== PP_3444, Glyoxalase family protein in Pseudomonas putida ==

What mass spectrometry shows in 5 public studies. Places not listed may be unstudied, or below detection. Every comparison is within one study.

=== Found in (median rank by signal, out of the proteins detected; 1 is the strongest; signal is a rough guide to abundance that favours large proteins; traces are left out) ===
cultured cells; rank 1600 of 2600 (5 studies, 630 to 1700)

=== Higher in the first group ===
Pseudomonas putida KT2440 engineered strain 2595; 24 h vs 8 h in tubes: quantified only in tube 24 h (n=3)
Pseudomonas putida KT2440 engineered strain 2595; 48 h vs 8 h in tubes: quantified only in tube 48 h (n=3)
rhamnolipid-producing Pseudomonas putida JAG1 (KT2440 derivative) cells grown in M9 mineral medium; acetate vs glucose as sole carbon source: 1.5-fold (n=5)

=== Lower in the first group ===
Pseudomonas putida KT2440 cells; 0.5 uM PQQ vs DMSO, start-phase culture: 2.3-fold (n=4)
Pseudomonas putida KT2440 cells; 50 uM PQQ vs DMSO, start-phase culture: 2.3-fold (n=4)

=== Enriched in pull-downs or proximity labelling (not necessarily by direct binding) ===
Pseudomonas putida KT2440 cells labeled in situ and enriched on streptavidin; PQQ6 probe vs native PQQ: 2.6-fold (n=4)